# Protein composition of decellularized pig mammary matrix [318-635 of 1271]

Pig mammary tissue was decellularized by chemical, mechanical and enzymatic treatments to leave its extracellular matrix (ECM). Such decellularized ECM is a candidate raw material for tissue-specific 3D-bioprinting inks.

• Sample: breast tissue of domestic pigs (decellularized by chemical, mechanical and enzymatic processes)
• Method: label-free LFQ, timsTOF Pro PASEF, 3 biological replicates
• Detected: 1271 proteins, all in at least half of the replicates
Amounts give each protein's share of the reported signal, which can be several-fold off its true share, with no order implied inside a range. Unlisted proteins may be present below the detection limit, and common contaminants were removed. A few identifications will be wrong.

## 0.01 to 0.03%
{"gene": "A0A287B626", "name": "Uncharacterized protein"}
{"gene": "A0A5G2QWB6", "name": "Filaggrin"}
{"gene": "A0A5G2REG7", "name": "Protein S100"}
{"gene": "A1BG", "name": "Alpha-1B-glycoprotein"}
{"gene": "AACS", "name": "Acetoacetyl-CoA synthetase"}
{"gene": "ABCE1", "name": "ATP binding cassette subfamily E member 1"}
{"gene": "ACO1", "name": "Citrate hydro-lyase"}
{"gene": "ACSL3", "name": "Acyl-CoA synthetase long chain family member 3"}
{"gene": "ACSS2", "name": "Propionate--CoA ligase"}
{"gene": "ACTN1", "name": "Uncharacterized protein"}
{"gene": "ACTR3", "name": "Actin-like protein 3"}
{"gene": "AFDN", "name": "Afadin, adherens junction formation factor"}
{"gene": "AHNAK", "name": "AHNAK nucleoprotein"}
{"gene": "AK2", "name": "Adenylate kinase 2, mitochondrial"}
{"gene": "ALDH1A1", "name": "Aldehyde dehydrogenase 1 family member A1"}
{"gene": "ALDH1L1", "name": "10-formyltetrahydrofolate dehydrogenase"}
{"gene": "ALDH1L2", "name": "Formyltetrahydrofolate dehydrogenase"}
{"gene": "ALDH6A1", "name": "Aldehyde dehydrogenase 6 family member A1"}
{"gene": "ALDH9A1", "name": "4-trimethylaminobutyraldehyde dehydrogenase"}
{"gene": "ALDOA", "name": "Fructose-bisphosphate aldolase"}
{"gene": "ALPL", "name": "Alkaline phosphatase"}
{"gene": "ANPEP", "name": "Aminopeptidase"}
{"gene": "AP1B1", "name": "AP complex subunit beta"}
{"gene": "AP2A2", "name": "AP-2 complex subunit alpha"}
{"gene": "AP2M1", "name": "AP-2 complex subunit mu"}
{"gene": "AP2S1", "name": "AP complex subunit sigma"}
{"gene": "APMAP", "name": "Adipocyte plasma membrane-associated protein"}
{"gene": "APOR", "name": "Apolipoprotein R"}
{"gene": "ARCN1", "name": "Coatomer subunit delta"}
{"gene": "ARL6IP5", "name": "PRA1 family protein"}
{"gene": "ARPC4", "name": "Actin-related protein 2/3 complex subunit 4"}
{"gene": "ASAH1", "name": "N-acylsphingosine amidohydrolase 1"}
{"gene": "ASPH", "name": "Aspartate beta-hydroxylase"}
{"gene": "ATP1A1", "name": "Sodium/potassium-transporting ATPase subunit alpha"}
{"gene": "ATP2A2", "name": "Sarcoplasmic/endoplasmic reticulum calcium ATPase 2"}
{"gene": "ATP5MF", "name": "ATP synthase membrane subunit f"}
{"gene": "C1QC", "name": "Complement C1q C chain"}
{"gene": "C4BPA", "name": "Uncharacterized protein"}
{"gene": "CAMK2D", "name": "Calcium/calmodulin-dependent protein kinase type II subunit delta"}
{"gene": "CAND1", "name": "Cullin associated and neddylation dissociated 1"}
{"gene": "CANX", "name": "Calnexin"}
{"gene": "CAP1", "name": "Adenylyl cyclase-associated protein"}
{"gene": "CAPN7", "name": "Calpain-7"}
{"gene": "CAT", "name": "Catalase"}
{"gene": "CCT2", "name": "CCT-beta"}
{"gene": "CCT3", "name": "T-complex protein 1 subunit gamma"}
{"gene": "CD36", "name": "Glycoprotein IIIb"}
{"gene": "CD59", "name": "CD59 glycoprotein"}
{"gene": "CDC42", "name": "Cell division control protein 42 homolog"}
{"gene": "CFB", "name": "Complement factor B"}
{"gene": "CFL1", "name": "Cofilin-1"}
{"gene": "CLIC4", "name": "Chloride intracellular channel protein"}
{"gene": "CLUH", "name": "Clustered mitochondria protein homolog"}
{"gene": "CNN1", "name": "Calponin-1"}
{"gene": "CNRIP1", "name": "CB1 cannabinoid receptor-interacting protein 1"}
{"gene": "COL4A6", "name": "Collagen IV NC1 domain-containing protein"}
{"gene": "COPB1", "name": "Coatomer subunit beta"}
{"gene": "COPB2", "name": "Coatomer subunit beta"}
{"gene": "COPG1", "name": "Coatomer subunit gamma"}
{"gene": "COPS3", "name": "COP9 signalosome complex subunit 3"}
{"gene": "CORO1C", "name": "Coronin"}
{"gene": "CPNE3", "name": "Copine 3"}
{"gene": "CPT2", "name": "Carnitine palmitoyltransferase 2"}
{"gene": "CRABP1", "name": "Cellular retinoic acid-binding protein 1"}
{"gene": "CRYBG1", "name": "Crystallin beta-gamma domain containing 1"}
{"gene": "CS", "name": "Citrate synthase, mitochondrial"}
{"gene": "CTSD", "name": "Cathepsin D"}
{"gene": "CTTN", "name": "Cortactin"}
{"gene": "DARS1", "name": "Aspartate--tRNA ligase, cytoplasmic"}
{"gene": "DCTN1", "name": "Dynactin subunit 1"}
{"gene": "DDX17", "name": "RNA helicase"}
{"gene": "DDX39B", "name": "Spliceosome RNA helicase DDX39B"}
{"gene": "DERL1", "name": "Derlin"}
{"gene": "DHCR7", "name": "7-dehydrocholesterol reductase"}
{"gene": "DNAJB1", "name": "DnaJ heat shock protein family (Hsp40) member B1"}
{"gene": "DNAJC13", "name": "J domain-containing protein"}
{"gene": "DST", "name": "Uncharacterized protein"}
{"gene": "DYNLL1", "name": "Dynein light chain"}
{"gene": "ECHS1", "name": "Enoyl-CoA hydratase, mitochondrial"}
{"gene": "EEF1G", "name": "Elongation factor 1-gamma"}
{"gene": "EEF2", "name": "Eukaryotic translation elongation factor 2"}
{"gene": "EFEMP2", "name": "EGF containing fibulin extracellular matrix protein 2"}
{"gene": "EIF3E", "name": "Eukaryotic translation initiation factor 3 subunit E"}
{"gene": "EIF3K", "name": "Eukaryotic translation initiation factor 3 subunit K"}
{"gene": "EIF3L", "name": "Eukaryotic translation initiation factor 3 subunit L"}
{"gene": "EIF3M", "name": "Eukaryotic translation initiation factor 3 subunit M"}
{"gene": "EIF4A1", "name": "RNA helicase"}
{"gene": "EIF4A2", "name": "RNA helicase"}
{"gene": "ELOVL6", "name": "Elongation of very long chain fatty acids protein 6"}
{"gene": "EPRS1", "name": "Glutamyl-tRNA synthetase"}
{"gene": "ERH", "name": "Enhancer of rudimentary homolog"}
{"gene": "EXOC4", "name": "Exocyst complex component Sec8"}
{"gene": "F13A1", "name": "Coagulation factor XIII A chain"}
{"gene": "F9", "name": "Coagulation factor IX"}
{"gene": "FABP5", "name": "Fatty acid binding protein 5"}
{"gene": "FAM83H", "name": "Family with sequence similarity 83 member H"}
{"gene": "FBN2", "name": "Fibrillin 2"}
{"gene": "FCN2", "name": "Ficolin-2"}
{"gene": "FKBP4", "name": "Peptidylprolyl isomerase"}
{"gene": "FMOD", "name": "Fibromodulin"}
{"gene": "FSCN1", "name": "Fascin"}
{"gene": "FUBP1", "name": "Far upstream element binding protein 1"}
{"gene": "GANAB", "name": "Neutral alpha-glucosidase AB"}
{"gene": "GBE1", "name": "1,4-alpha-glucan branching enzyme"}
{"gene": "GC", "name": "Gc-globulin"}
{"gene": "GCN1", "name": "GCN1 activator of EIF2AK4"}
{"gene": "GDI2", "name": "Rab GDP dissociation inhibitor"}
{"gene": "GLB1", "name": "Beta-galactosidase"}
{"gene": "GLUD1", "name": "Glutamate dehydrogenase (NAD(P)(+))"}
{"gene": "GLYR1", "name": "Glyoxylate reductase 1 homolog"}
{"gene": "GMDS", "name": "GDP-D-mannose dehydratase"}
{"gene": "GNAI2", "name": "G protein subunit alpha i2"}
{"gene": "GPS1", "name": "G protein pathway suppressor 1"}
{"gene": "GPX3", "name": "Glutathione peroxidase"}
{"gene": "GSTP1", "name": "Glutathione S-transferase P"}
{"gene": "HACD2", "name": "Very-long-chain (3R)-3-hydroxyacyl-CoA dehydratase"}
{"gene": "HADH", "name": "Hydroxyacyl-coenzyme A dehydrogenase, mitochondrial"}
{"gene": "HADHA", "name": "Trifunctional enzyme subunit alpha, mitochondrial"}
{"gene": "HDGF", "name": "Heparin binding growth factor"}
{"gene": "HERC4", "name": "Uncharacterized protein"}
{"gene": "HM13", "name": "Histocompatibility minor 13"}
{"gene": "HNRNPA3", "name": "Heterogeneous nuclear ribonucleoprotein A3 isoform a"}
{"gene": "HNRNPH3", "name": "Heterogeneous nuclear ribonucleoprotein H3"}
{"gene": "HNRNPR", "name": "Heterogeneous nuclear ribonucleoprotein R"}
{"gene": "HPX", "name": "Hemopexin"}
{"gene": "HSD17B10", "name": "Hydroxysteroid 17-beta dehydrogenase 10"}
{"gene": "HSP70.2", "name": "Heat shock protein 70.2"}
{"gene": "HSP90AB1", "name": "HATPase_c domain-containing protein"}
{"gene": "HSPA12B", "name": "Uncharacterized protein"}
{"gene": "HSPA9", "name": "75 kDa glucose-regulated protein"}
{"gene": "HYOU1", "name": "Hypoxia up-regulated 1"}
{"gene": "IARS1", "name": "Isoleucyl-tRNA synthetase"}
{"gene": "ILF2", "name": "Interleukin enhancer-binding factor 2"}
{"gene": "ILF3", "name": "Interleukin enhancer binding factor 3"}
{"gene": "ITGB4", "name": "Integrin beta"}
{"gene": "ITIH4", "name": "Inter-alpha-trypsin inhibitor heavy chain H4"}
{"gene": "ITIH5", "name": "Inter-alpha-trypsin inhibitor heavy chain 5"}
{"gene": "KCTD12", "name": "Potassium channel tetramerization domain containing 12"}
{"gene": "KIF13B", "name": "Kinesin-like protein"}
{"gene": "KPNB1", "name": "Importin subunit beta-1"}
{"gene": "KRT18", "name": "Keratin 18"}
{"gene": "LA-DRB-d", "name": "HLA class II histocompatibility antigen, DRB1-4 beta chain isoform X2"}
{"gene": "LAMA1", "name": "Laminin subunit alpha 1"}
{"gene": "LASP1", "name": "LIM and SH3 domain protein 1"}
{"gene": "LMF2", "name": "Lipase maturation factor"}
{"gene": "LMNB1", "name": "Lamin B1"}
{"gene": "LOC100156325", "name": "SERPIN domain-containing protein"}
{"gene": "LOC100513601", "name": "Ig-like domain-containing protein"}
{"gene": "LOC100522130", "name": "FAA_hydrolase domain-containing protein"}
{"gene": "LOC100624785", "name": "Tubulin beta chain"}
{"gene": "LOC110256483", "name": "Uncharacterized protein"}
{"gene": "LPCAT3", "name": "Lysophosphatidylcholine acyltransferase 3"}
{"gene": "LRPPRC", "name": "Leucine rich pentatricopeptide repeat containing"}
{"gene": "LRRC17", "name": "Leucine rich repeat containing 17"}
{"gene": "LSS", "name": "Terpene cyclase/mutase family member"}
{"gene": "LTBP2", "name": "Latent transforming growth factor beta binding protein 2"}
{"gene": "MAOA", "name": "Amine oxidase"}
{"gene": "MAPK1", "name": "Mitogen-activated protein kinase"}
{"gene": "MCM4", "name": "DNA helicase"}
{"gene": "MDH1", "name": "Malate dehydrogenase, cytoplasmic"}
{"gene": "ME1", "name": "Malic enzyme"}
{"gene": "MFAP2", "name": "Microfibril associated protein 2"}
{"gene": "MFGE8", "name": "Lactadherin"}
{"gene": "MGLL", "name": "Monoglyceride lipase"}
{"gene": "MGST1", "name": "Microsomal glutathione S-transferase 1"}
{"gene": "MMP2", "name": "72 kDa gelatinase"}
{"gene": "MOGS", "name": "Mannosyl-oligosaccharide glucosidase"}
{"gene": "MPC2", "name": "Mitochondrial pyruvate carrier"}
{"gene": "MRC2", "name": "Mannose receptor C type 2"}
{"gene": "MTA1", "name": "Metastasis associated 1"}
{"gene": "MTHFD1", "name": "C-1-tetrahydrofolate synthase, cytoplasmic"}
{"gene": "MVP", "name": "Major vault protein"}
{"gene": "MYO18A", "name": "Myosin motor domain-containing protein"}
{"gene": "MYO1B", "name": "Myosin IB"}
{"gene": "NAA10", "name": "N-alpha-acetyltransferase 10, NatA catalytic subunit"}
{"gene": "NCKAP1", "name": "NCK associated protein 1"}
{"gene": "NCL", "name": "Nucleolin"}
{"gene": "NDUFA4", "name": "Cytochrome c oxidase subunit NDUFA4"}
{"gene": "NDUFB4", "name": "Complex I-B15"}
{"gene": "NDUFC2", "name": "NADH dehydrogenase [ubiquinone] 1 subunit C2"}
{"gene": "NES", "name": "Nestin"}
{"gene": "NIBAN2", "name": "Niban apoptosis regulator 2"}
{"gene": "NME1", "name": "Nucleoside diphosphate kinase"}
{"gene": "NMT1", "name": "Glycylpeptide N-tetradecanoyltransferase"}
{"gene": "NSUN2", "name": "NOL1/NOP2/Sun domain family member 2"}
{"gene": "NUMA1", "name": "Nuclear mitotic apparatus protein 1"}
{"gene": "OAT", "name": "Ornithine--oxo-acid aminotransferase"}
{"gene": "OGDH", "name": "2-oxoglutarate dehydrogenase, mitochondrial"}
{"gene": "OXCT1", "name": "Succinyl-CoA:3-ketoacid-coenzyme A transferase"}
{"gene": "P4HB", "name": "Protein disulfide-isomerase"}
{"gene": "PAFAH1B3", "name": "Platelet activating factor acetylhydrolase 1b catalytic subunit 3"}
{"gene": "PCMT1", "name": "Protein-L-isoaspartate(D-aspartate) O-methyltransferase"}
{"gene": "PCYOX1", "name": "Prenylcysteine oxidase 1"}
{"gene": "PDCD6IP", "name": "BRO1 domain-containing protein"}
{"gene": "PDIA3", "name": "Protein disulfide-isomerase"}
{"gene": "PDK1", "name": "Protein-serine/threonine kinase"}
{"gene": "PDLIM2", "name": "PDZ and LIM domain 2"}
{"gene": "PDLIM7", "name": "PDZ and LIM domain 7"}
{"gene": "PFKL", "name": "6-phosphofructokinase"}
{"gene": "PFN1", "name": "Profilin"}
{"gene": "PGK1", "name": "Phosphoglycerate kinase"}
{"gene": "PGLYRP1", "name": "Peptidoglycan-recognition protein"}
{"gene": "PI15", "name": "Peptidase inhibitor 15"}
{"gene": "PLBD1", "name": "Phospholipase B-like"}
{"gene": "PLG", "name": "Plasminogen"}
{"gene": "PPIA", "name": "Peptidyl-prolyl cis-trans isomerase A"}
{"gene": "PPIB", "name": "Peptidyl-prolyl cis-trans isomerase"}
{"gene": "PPP2R1A", "name": "Serine/threonine-protein phosphatase 2A 65 kDa regulatory subunit A alpha isoform"}
{"gene": "PPP5C", "name": "Serine/threonine-protein phosphatase"}
{"gene": "PRDX1", "name": "Peroxiredoxin-1"}
{"gene": "PRDX2", "name": "Peroxiredoxin-2"}
{"gene": "PRDX3", "name": "Peroxiredoxin 3"}
{"gene": "PRKCH", "name": "Protein kinase C"}
{"gene": "PRKCSH", "name": "Glucosidase 2 subunit beta"}
{"gene": "PRXL2A", "name": "Peroxiredoxin-like 2 activated in M-CSF stimulated monocytes"}
{"gene": "PSMB1", "name": "Proteasome subunit beta"}
{"gene": "PSMC2", "name": "26S proteasome AAA-ATPase subunit RPT1"}
{"gene": "PSMD2", "name": "26S proteasome non-ATPase regulatory subunit 2"}
{"gene": "PSMD6", "name": "26S proteasome non-ATPase regulatory subunit 6"}
{"gene": "PTBP1", "name": "Polypyrimidine tract-binding protein 1"}
{"gene": "PTGIS", "name": "Prostacyclin synthase"}
{"gene": "PXDN", "name": "Peroxidase"}
{"gene": "QSOX1", "name": "Sulfhydryl oxidase"}
{"gene": "RAB25", "name": "RAB25, member RAS oncogene family"}
{"gene": "RAB5C", "name": "RAB5C, member RAS oncogene family"}
{"gene": "RAB7A", "name": "RAB7A, member RAS oncogene family"}
{"gene": "RANBP1", "name": "RAN binding protein 1"}
{"gene": "RANBP2", "name": "Uncharacterized protein"}
{"gene": "RARS1", "name": "Arginine--tRNA ligase, cytoplasmic"}
{"gene": "RDX", "name": "Radixin"}
{"gene": "REEP5", "name": "Receptor expression-enhancing protein"}
{"gene": "RER1", "name": "Protein RER1"}
{"gene": "RHOA", "name": "Ras homolog family member A"}
{"gene": "RPL13", "name": "60S ribosomal protein L13"}
{"gene": "RPL14", "name": "60S ribosomal protein L14"}
{"gene": "RPL15", "name": "Ribosomal protein L15"}
{"gene": "RPL17-C18orf32", "name": "60S ribosomal protein L17"}
{"gene": "RPL18A", "name": "60S ribosomal protein L18a"}
{"gene": "RPL23", "name": "Large ribosomal subunit protein uL14"}
{"gene": "RPL27A", "name": "60S ribosomal protein L27a"}
{"gene": "RPL28", "name": "60S ribosomal protein L28"}
{"gene": "RPL36A", "name": "Large ribosomal subunit protein eL42"}
{"gene": "RPL6", "name": "Large ribosomal subunit protein eL6"}
{"gene": "RPL7", "name": "Ribosomal protein L7"}
{"gene": "RPLP0", "name": "Large ribosomal subunit protein uL10"}
{"gene": "RPS11", "name": "40S ribosomal protein S11"}
{"gene": "RPS13", "name": "40S ribosomal protein S13"}
{"gene": "RPS15A", "name": "40S ribosomal protein S15a"}
{"gene": "RPS16", "name": "40S ribosomal protein S16"}
{"gene": "RPS17", "name": "Small ribosomal subunit protein eS17"}
{"gene": "RPS18", "name": "Small ribosomal subunit protein uS13"}
{"gene": "RPS27A", "name": "40S ribosomal protein S27a"}
{"gene": "RPS3A", "name": "40S ribosomal protein S3a"}
{"gene": "RPS4X", "name": "40S ribosomal protein S4"}
{"gene": "RPS6", "name": "40S ribosomal protein S6"}
{"gene": "RPS8", "name": "40S ribosomal protein S8"}
{"gene": "RPSA", "name": "40S ribosomal protein SA"}
{"gene": "RRAS", "name": "RAS related"}
{"gene": "RRBP1", "name": "Ribosome binding protein 1"}
{"gene": "RRM1", "name": "Ribonucleoside-diphosphate reductase"}
{"gene": "S100A1", "name": "Protein S100-A1"}
{"gene": "S100A11", "name": "Protein S100-A11"}
{"gene": "SCAMP2", "name": "Secretory carrier-associated membrane protein"}
{"gene": "SDHA", "name": "Succinate dehydrogenase [ubiquinone] flavoprotein subunit, mitochondrial"}
{"gene": "SEC11A", "name": "Signal peptidase complex catalytic subunit SEC11"}
{"gene": "SEC31A", "name": "SEC31 homolog A, COPII coat complex component"}
{"gene": "SERPINA1", "name": "Alpha-1-antitrypsin"}
{"gene": "SERPIND1", "name": "Serpin family D member 1"}
{"gene": "SERPINF1", "name": "Pigment epithelium-derived factor"}
{"gene": "SERPINF2", "name": "Serpin family F member 2"}
{"gene": "SF3B1", "name": "Splicing factor 3B subunit 1 isoform 1"}
{"gene": "SFPQ", "name": "Splicing factor proline and glutamine rich"}
{"gene": "SFXN3", "name": "Sidoreflexin"}
{"gene": "SH3KBP1", "name": "SH3 domain containing kinase binding protein 1"}
{"gene": "SLC25A1", "name": "Solute carrier family 25 member 1"}
{"gene": "SLC25A11", "name": "Solute carrier family 25 member 11"}
{"gene": "SLC25A3", "name": "Solute carrier family 25 member 3"}
{"gene": "SLC25A4", "name": "ADP/ATP translocase"}
{"gene": "SLC25A5", "name": "ADP/ATP translocase"}
{"gene": "SLC2A4", "name": "Glucose transporter type 4, insulin-responsive"}
{"gene": "SMU1", "name": "SMU1 DNA replication regulator and spliceosomal factor"}
{"gene": "SNRPD2", "name": "Small nuclear ribonucleoprotein Sm D2"}
{"gene": "SNRPE", "name": "Small nuclear ribonucleoprotein E"}
{"gene": "SNX12", "name": "Sorting nexin 12"}
{"gene": "SORBS1", "name": "Sorbin and SH3 domain containing 1"}
{"gene": "SPR", "name": "Sepiapterin reductase"}
{"gene": "SRSF7", "name": "Serine and arginine rich splicing factor 7"}
{"gene": "SSRP1", "name": "FACT complex subunit SSRP1"}
{"gene": "ST13", "name": "TPR_REGION domain-containing protein"}
{"gene": "STT3B", "name": "Dolichyl-diphosphooligosaccharide--protein glycotransferase"}
{"gene": "STX12", "name": "Syntaxin 12"}
{"gene": "SYNCRIP", "name": "Uncharacterized protein"}
{"gene": "TARDBP", "name": "TAR DNA-binding protein 43"}
{"gene": "TERB1", "name": "NEDD8-activating enzyme E1 regulatory subunit"}
{"gene": "THY1", "name": "Thy-1 antigen"}
{"gene": "TINAGL1", "name": "Tubulointerstitial nephritis antigen like 1"}
{"gene": "TLN2", "name": "Uncharacterized protein"}
{"gene": "TM9SF4", "name": "Transmembrane 9 superfamily member"}
{"gene": "TMBIM6", "name": "Bax inhibitor 1"}
{"gene": "TMED10", "name": "Transmembrane emp24 domain-containing protein 10"}
{"gene": "TPM3", "name": "Tropomyosin alpha-3 chain"}
{"gene": "TTLL12", "name": "Tubulin tyrosine ligase like 12"}
{"gene": "TUBA4A", "name": "Tubulin alpha chain"}
{"gene": "TUBB6", "name": "Tubulin beta chain"}
{"gene": "TXNL1", "name": "Thioredoxin like 1"}
{"gene": "UCHL3", "name": "Ubiquitin carboxyl-terminal hydrolase"}
{"gene": "UGGT1", "name": "UDP-glucose glycoprotein glucosyltransferase 1"}
{"gene": "UQCRC1", "name": "Ubiquinol-cytochrome c reductase core protein 1"}
{"gene": "UQCRFS1", "name": "Rieske domain-containing protein"}
{"gene": "USO1", "name": "General vesicular transport factor p115"}
{"gene": "UTRN", "name": "Utrophin"}
{"gene": "VARS1", "name": "Valyl-tRNA synthetase"}
{"gene": "VDAC1", "name": "Non-selective voltage-gated ion channel VDAC1"}
{"gene": "VPS35", "name": "Vacuolar protein sorting-associated protein 35"}
{"gene": "VWA1", "name": "von Willebrand factor A domain containing 1"}
{"gene": "XPO1", "name": "Exportin 1"}
{"gene": "XPO5", "name": "Exportin 5"}
{"gene": "YWHAB", "name": "Tyrosine 3-monooxygenase/tryptophan 5-monooxygenase activation protein beta"}